== Mus musculus Glutathione S-transferase kappa 1 (Gstk1) (entries 1 to 161 of 323) ==

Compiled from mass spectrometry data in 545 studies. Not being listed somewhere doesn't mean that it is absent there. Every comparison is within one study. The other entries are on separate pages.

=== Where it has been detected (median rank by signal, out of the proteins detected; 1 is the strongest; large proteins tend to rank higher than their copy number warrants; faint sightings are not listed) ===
gastric epithelial cells [no. 240 of 4400 (1 study)]
left ventricle [no. 260 of 4600 (7 studies, 130 to 320)]
stomach [no. 360 of 7700 (3 studies, 320 to 1500)]
right ventricle [no. 280 of 4800 (4 studies, 240 to 290)]
left atrium [no. 300 of 5300 (2 studies, 260 to 340)]
right atrium [no. 310 of 5500 (2 studies, 260 to 370)]
hepatocytes [no. 280 of 3900 (5 studies, 150 to 940)]
gonadal adipose tissue [no. 450 of 6400 (1 study)]
liver [no. 390 of 4300 (99 studies, middle half 290 to 520)]
heart [no. 340 of 3300 (39 studies, middle half 280 to 410)]
kidney [no. 440 of 4600 (29 studies, middle half 400 to 530)]
skeletal muscle fibers [no. 280 of 1800 (1 study)]
cardiomyocytes [no. 260 of 1600 (4 studies, 180 to 590)]
intestinal epithelial cells [no. 580 of 7300 (1 study)]
heart infarct border zone [no. 370 of 2900 (1 study)]
heart left ventricle [no. 360 of 2500 (8 studies, middle half 220 to 650)]
muscle-tendon junction [no. 450 of 3400 (1 study)]
adipose tissue [no. 620 of 6500 (1 study)]
brown adipose tissue [no. 480 of 3800 (12 studies, middle half 420 to 570)]
large intestine [no. 680 of 7300 (1 study)]
primary hepatocytes [no. 570 of 4900 (2 studies, 410 to 720)]
diaphragm [no. 650 of 6100 (1 study)]
alveolar type 2 cells [no. 520 of 3700 (1 study)]
soleus muscle [no. 510 of 3500 (8 studies, middle half 400 to 620)]
lacrimal gland [no. 340 of 1500 (1 study)]
primary neurons [no. 870 of 9200 (1 study)]
kidney tubules [no. 720 of 6100 (2 studies, 540 to 900)]
sperm [no. 630 of 4200 (3 studies, 610 to 1500)]
circle of Willis [no. 620 of 4000 (1 study)]
lung [no. 690 of 5000 (21 studies, middle half 580 to 1100)]
brain endothelial cells [no. 710 of 4900 (4 studies, 540 to 930)]
colon epithelial cells [no. 810 of 5800 (4 studies, 280 to 1700)]
glomeruli [no. 1100 of 9700 (1 study)]
testis [no. 820 of 5500 (8 studies, middle half 740 to 1200)]
splenic red pulp macrophages [no. 890 of 6400 (1 study)]
gonadal white adipocytes [no. 990 of 7600 (1 study)]
dorsal root ganglion [no. 1000 of 7900 (3 studies, 920 to 1800)]
small intestine [no. 880 of 6000 (2 studies, 780 to 990)]
extensor digitorum longus muscle [no. 700 of 3400 (2 studies, 570 to 820)]
peritoneal mast cells [no. 830 of 4700 (1 study)]
Th17 cells [no. 950 of 6000 (1 study)]
tendon [no. 770 of 3600 (1 study)]
midbrain [no. 910 of 5100 (1 study)]
proximal colon [no. 1000 of 5900 (1 study)]
forebrain [no. 1100 of 7600 (1 study)]
thalamus [no. 1300 of 8800 (1 study)]
thoracic aorta [no. 1300 of 7900 (1 study)]
submandibular gland [no. 880 of 3900 (1 study)]
epididymal white adipose tissue [no. 1000 of 4800 (5 studies, 820 to 1400)]
colon epithelium (Mus musculus with Citrobacter rodentium) [no. 1200 of 6300 (1 study)]
astrocytes [no. 1200 of 6800 (2 studies, 610 to 1900)]
kidney (Mus musculus with Mouse kidney parvovirus) [no. 690 of 2100 (1 study)]
trachea [no. 540 of 1300 (1 study)]
spinal cord macrophages [no. 1400 of 8400 (1 study)]
muscle [no. 900 of 3500 (2 studies, 560 to 1200)]
subcutaneous white adipose tissue [no. 1200 of 6100 (3 studies, 380 to 1400)]
rectus femoris muscle [no. 820 of 2700 (1 study)]
cecum [no. 1000 of 4200 (1 study)]
subcutaneous adipose tissue [no. 1300 of 6200 (2 studies, 520 to 2100)]
liver-recruited macrophages [no. 1100 of 4600 (1 study)]
sciatic nerve [no. 1400 of 6400 (5 studies, 1200 to 2400)]
quadriceps muscle [no. 950 of 3100 (3 studies, 780 to 1200)]
pancreas [no. 1400 of 7000 (3 studies, 1300 to 1700)]
skeletal muscle [no. 970 of 3200 (14 studies, middle half 650 to 1100)]
sublingual gland [no. 1100 of 3900 (1 study)]
full-grown oocytes [no. 1200 of 4200 (1 study)]
visceral adipose tissue [no. 1500 of 6300 (2 studies, 610 to 2300)]
glomerulus [no. 1200 of 4200 (3 studies, 590 to 2800)]
liver sinusoidal endothelial cells [no. 1500 of 6500 (1 study)]
gastrocnemius muscle [no. 1100 of 3400 (5 studies, 690 to 1300)]
paw skin [no. 1600 of 6900 (2 studies, 890 to 2200)]
tibialis anterior muscle [no. 850 of 2000 (3 studies, 800 to 1100)]
kidney cortex [no. 800 of 1700 (2 studies, 390 to 1200)]
triceps brachii muscle [no. 870 of 2000 (1 study)]
superior mesenteric artery [no. 970 of 2400 (1 study)]
microglia [no. 1600 of 6100 (8 studies, middle half 950 to 1800)]
peritoneal macrophages [no. 1700 of 6800 (1 study)]
cerebellum [no. 1400 of 4500 (8 studies, middle half 1100 to 1900)]
type II pneumocytes [no. 840 of 1600 (1 study)]
lung neutrophils [no. 1300 of 3800 (1 study)]
distal colon [no. 1700 of 6000 (1 study)]
liver endothelial cells [no. 1400 of 4100 (1 study)]
aortic root [no. 1100 of 2400 (1 study)]
oocytes and preimplantation embryos [no. 1100 of 2600 (1 study)]
aorta [no. 1400 of 4000 (4 studies, 1200 to 1700)]
intestine [no. 1700 of 6000 (4 studies, 1600 to 3900)]
pulmonary artery smooth muscle cells [no. 1000 of 2200 (1 study)]
mixed forebrain culture [no. 1300 of 3300 (1 study)]
prostate [no. 1300 of 3100 (2 studies, 1200 to 1300)]
flexor digitorum brevis muscle [no. 940 of 1700 (1 study)]
reprogrammed hepatocytes [no. 1400 of 3800 (1 study)]
colon [no. 1400 of 3900 (9 studies, middle half 1200 to 2200)]
mini-oocytes [no. 1800 of 6000 (1 study)]
Th2 cells [no. 2000 of 7200 (2 studies, 1900 to 2100)]
colon enterocytes [no. 930 of 1500 (1 study)]
metaphase II oocytes [no. 980 of 1600 (1 study)]
corpus callosum [no. 1800 of 5100 (2 studies, 1400 to 2200)]
MII oocytes [no. 1800 of 5200 (3 studies, 1500 to 2300)]
alveolar macrophages [no. 1600 of 4000 (1 study)]
spinal cord [no. 1500 of 3400 (4 studies, 1100 to 2000)]
brain [no. 2000 of 5800 (33 studies, middle half 1500 to 2400)]
J774A.1 cells [no. 2000 of 5900 (1 study)]
prefrontal cortex [no. 2100 of 6200 (3 studies, 1100 to 2500)]
hypothalamus [no. 2100 of 6300 (5 studies, 1800 to 2700)]
olfactory bulb [no. 1400 of 2800 (1 study)]
aortic arch [no. 1100 of 1700 (1 study)]
thymus [no. 2400 of 7800 (3 studies, 2400 to 4700)]
kidney glomerulus [no. 2600 of 8800 (1 study)]
nucleus accumbens [no. 2000 of 5400 (1 study)]
colon (Mus musculus with Citrobacter rodentium) [no. 1900 of 4700 (1 study)]
skin [no. 2100 of 5400 (2 studies, 1300 to 2900)]
small intestine epithelium [no. 2000 of 4900 (1 study)]
late 2-cell embryo [no. 2100 of 5200 (2 studies, 1800 to 2300)]
intestinal organoids [no. 2100 of 5300 (2 studies, 2000 to 2200)]
glomerular endothelial cells [no. 1800 of 4000 (1 study)]
CD4+ T cells [no. 2400 of 7100 (7 studies, 1500 to 3600)]
oocytes [no. 1800 of 3600 (2 studies, 1700 to 1800)]
cortical GFP-negative cells [no. 2000 of 4700 (1 study)]
1-cell embryo [no. 1300 of 2000 (2 studies, 1000 to 1600)]
hippocampus [no. 2000 of 4800 (28 studies, middle half 1800 to 2600)]
striatum [no. 2200 of 5400 (6 studies, 1300 to 2800)]
cerebral cortex [no. 2400 of 6600 (9 studies, middle half 2100 to 2700)]
morula [no. 2000 of 4300 (2 studies, 1400 to 2500)]
embryo head [no. 2600 of 7400 (1 study)]
8-cell embryo [no. 1900 of 3900 (2 studies, 1500 to 2200)]
mesangial cells [no. 1800 of 3500 (1 study)]
jejunum [no. 2200 of 5400 (3 studies, 510 to 2700)]
cortex [no. 2300 of 5400 (2 studies, 1700 to 2900)]
4-cell embryo [no. 1900 of 3600 (2 studies, 1400 to 2300)]
ventral tegmental area [no. 1800 of 3200 (1 study)]
spermatocytes [no. 2600 of 7000 (1 study)]
peritoneal exudate cells [no. 2100 of 4700 (1 study)]
late 1-cell embryo [no. 2300 of 5200 (2 studies, 1800 to 2800)]
podocytes [no. 1900 of 3500 (1 study)]
spleen [no. 2700 of 7400 (6 studies, 1900 to 3500)]
3T3-L1 adipocytes [no. 1500 of 2200 (1 study)]
cortical thymic epithelial cells [no. 1700 of 2900 (1 study)]
cortical astrocytes [no. 2600 of 6500 (1 study)]
spinal cord stem cell cultures [no. 2300 of 4900 (1 study)]
T cells [no. 2600 of 6100 (3 studies, 2300 to 4500)]
ileum [no. 2700 of 6100 (1 study)]
spinal cord neural stem cells [no. 2500 of 5400 (1 study)]
lung tumor [no. 2500 of 5000 (2 studies, 1900 to 3000)]
cortical cultures [no. 2300 of 4200 (1 study)]
ovary [no. 3000 of 6900 (2 studies, 1400 to 4600)]
γδT17 cells [no. 2800 of 6100 (1 study)]
B cells [no. 2800 of 6000 (3 studies, 2100 to 3400)]
frontal cortex [no. 2400 of 4200 (1 study)]
bone marrow-derived macrophages [no. 2900 of 6300 (6 studies, 1900 to 3700)]
back skin [no. 2300 of 3600 (1 study)]
pancreatic islets [no. 3200 of 7200 (4 studies, 1800 to 5600)]
Paneth cells [no. 2600 of 4600 (1 study)]
bone marrow [no. 3400 of 7600 (2 studies, 2700 to 4100)]
Paneth cells (Mus musculus with Salmonella enterica) [no. 2700 of 4600 (1 study)]
cultured microglia [no. 3400 of 7000 (1 study)]
cytotoxic T cells [no. 3300 of 6800 (2 studies, 3100 to 3600)]
spermatogonia [no. 3500 of 7300 (1 study)]
pericytes [no. 3000 of 5000 (1 study)]
neural stem cells [no. 3400 of 6500 (2 studies, 2500 to 4300)]
calvarial osteoblasts [no. 2900 of 4800 (1 study)]
CD8+ T cells [no. 3400 of 6700 (6 studies, 2500 to 4600)]